Title: Lipoyl-binding domain-containing protein (VIT_09s0002g06120) in Vitis vinifera

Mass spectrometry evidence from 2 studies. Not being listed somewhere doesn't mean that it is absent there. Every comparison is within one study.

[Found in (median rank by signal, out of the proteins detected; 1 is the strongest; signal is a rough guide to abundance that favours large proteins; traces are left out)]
- leaf  rank 1100 of 2900 (1 study)
- leaf (Vitis vinifera with Grapevine red blotch virus)  rank 1200 of 3000 (1 study)
- young leaf (Vitis vinifera with Grapevine red blotch virus)  rank 1600 of 2400 (1 study)

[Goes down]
- berry mesocarp of Niagara Rosada grapevine | veraison vs pre-veraison | 4.7× (n=3)